FGFRL1 – Fibroblast growth factor receptor-like 1, Homo sapiens

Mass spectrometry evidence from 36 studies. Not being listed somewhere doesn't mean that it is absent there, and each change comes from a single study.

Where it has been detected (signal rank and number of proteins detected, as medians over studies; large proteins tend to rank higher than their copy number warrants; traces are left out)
* midbrain organoids	rank 3400 of 6300 (1 study)
* U251 cells	rank 3300 of 5400 (1 study)
* 1321N1 cells	rank 5700 of 11000 (1 study)
* LNCaP cells	rank 5300 of 8800 (1 study)

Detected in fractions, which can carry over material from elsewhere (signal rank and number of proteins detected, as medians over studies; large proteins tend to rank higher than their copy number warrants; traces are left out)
* colorectal cancer organoids, culture medium	rank 590 of 3700 (1 study)
* PANC-1 cells, culture medium	rank 340 of 1200 (1 study)
* LS1034 cells, culture medium	rank 750 of 5700 (1 study)
* LNCaP cells, extracellular vesicles	rank 990 of 3800 (1 study)
* HEK293T cells, extracellular vesicles	rank 930 of 3400 (2 studies, 750 to 1100)

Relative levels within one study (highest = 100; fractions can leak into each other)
* soft tissue cancer cell lines 100, endometrium cancer cell lines 76, ovary cancer cell lines 70, kidney cancer cell lines 70, down to pleura cancer cell lines 22
* BT-549 cells 100, HCC1599 cells 65, SUM185PE cells 54, MDA-MB-453 cells 49, down to HCC1937 cells 45
* KARPAS-45 cells 100, SEM cells 86, Kasumi-9 cells 82, ALL-PO cells 77, down to COG-LL-394h cells 15
* NCI-H1437 cells culture medium 100, NCI-H1975 cells culture medium 49, NCI-H23 cells culture medium 26

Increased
* human HT-1080 fibrosarcoma cells; RSL3 vs vehicle (DMSO): 1.5x (n=3)
* human Huh7 hepatoma cells; 10 mM FAC vs untreated: 2.7x (n=4)
* human Huh7 hepatoma cells; 10 mM FAC with copper vs untreated: 2x (n=4)
* H9 human embryonic stem cells differentiating into induced neurons by NGN2 induction; day 2 vs day 0 of neuronal differentiation: 1.4x (n=2)
* H9 human embryonic stem cells differentiating into induced neurons by NGN2 induction; day 4 vs day 0 of neuronal differentiation: 1.5x (n=2)
* H9 human embryonic stem cells differentiating into induced neurons by NGN2 induction; day 6 vs day 0 of neuronal differentiation: 2.4x (n=2)
* H9 human embryonic stem cells differentiating into induced neurons by NGN2 induction; day 8 vs day 0 of neuronal differentiation: 2.4x (n=2); this study has 2 more such comparisons
* human KOLF2.1J iPSCs differentiated into neurons in culture; day 3 of neuronal differentiation vs undifferentiated iPSCs: quantified only in day 3 (n=5)
* chronically BRAF-inhibitor adapted human K029A melanoma cells; pitavastatin (24 h) vs DMSO, in LacZ-expressing cells: 1.6x (n=3)
* human KASUMI-10 acute lymphoblastic leukemia cells; triciribine (6 h) vs DMSO (6 h): 1.3x (n=4)
* human SU-DHL-6 diffuse large B cell lymphoma cells; EZH2 inhibitor vs DMSO: 2.3x (n=4)
* human SU-DHL-6 diffuse large B cell lymphoma cells; DOT1L inhibitor plus EZH2 inhibitor vs DMSO: 1.6x (n=4)
* secreted proteins in culture medium of human WI-26 fibroblasts; GRASP55 knockout vs wild type: 1.6x (n=4)

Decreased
* differentiated polarized monolayers of human ARPE-19 cells; LPS (24 h) vs untreated: 1.6x (n=3)
* secreted proteins in conditioned medium of cultured human cells; STM METTL3 inhibitor vs DMSO: 1.5x (n=4)
* human HepG2 hepatoma cells; diclofenac plus interleukin-6 vs interleukin-6 alone: 1.7x (n=3)
* human HepG2 hepatoma cells; diclofenac vs DMSO vehicle: 3.3x (n=3)
* human Huh7 hepatoma cells; MERS-CoV infection (24 h) vs mock: 2x (n=3)
* human IMR90 lung fibroblasts; replicative senescence vs proliferative: 1.9x (n=4)
* human IMR90 lung fibroblasts; replicative senescence vs proliferative, both treated with 8 uM Bortezomib for 4 h: 2.1x (n=4)
* small extracellular vesicles from the supernatant of human iPSC-derived astrocytes; JC polyomavirus infection (day 14) vs mock infection: 1.7x (n=4)
* small extracellular vesicles from the supernatant of human iPSC-derived astrocytes; JC polyomavirus infection (day 21) vs mock infection: 2.2x (n=4)
* human LNCaP cells; compound T (48 h) vs DMSO: 7x (n=3)
* human MCF7 breast cancer cells; STARD7 shRNA knockdown vs control shRNA: 1.6x (n=3)
* human NCI-H1944 lung adenocarcinoma cells; IFN-γ (24 h) vs no IFN-γ, both with negative control siRNA: 1.5x (n=3)
* human NCI-H1944 lung adenocarcinoma cells; IFN-γ (48 h) vs no IFN-γ, both with negative control siRNA: 1.4x (n=3)
* human NCI-H1944 lung adenocarcinoma cells; IFN-γ (24 h) vs no IFN-γ, both with PTP4A1 siRNA: 1.6x (n=3)
* human NCI-H1944 lung adenocarcinoma cells; IFN-γ (48 h) vs no IFN-γ, both with PTP4A1 siRNA: 1.6x (n=3)
* human NCI-H660 cells; compound T (48 h) vs DMSO: quantified only in H660 DMSO (n=3)
* human PANC-1 pancreatic carcinoma cells; vvDD-IL15 vaccinia virus infection vs mock: 1.4x (n=4)
* human PANC-1 pancreatic carcinoma cells; vvDD-IL2 vaccinia virus infection vs mock: 1.6x (n=4)
* human PANC-1 pancreatic cancer cells; RMC-7977 (168 h) vs DMSO: 3.1x (n=3)
* human SW620 colorectal adenocarcinoma cells vs human SW480 colorectal adenocarcinoma cells; SW620 vs SW480 cells: 1.3x (n=3)

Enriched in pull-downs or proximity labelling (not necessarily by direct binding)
* streptavidin pull-downs of surface proximity-biotinylated proteins from human BLM melanoma cells; anti-PD-L1 proximity biotinylation pull-down vs IgG1 isotype control: 4x (n=3)
* BirA*-FLAG bait BioID streptavidin pull-downs from human Flp-In T-REx 293 cells; Kir2.1 wild-type BioID vs transmembrane control BioID: quantified only in Kir2.1 WT (n=3)
* cell surface of human 293T cells; biotinylated glycoproteins vs non-biotinylated background, TECPR2 mutant cells: quantified only in MUT surface (n=4)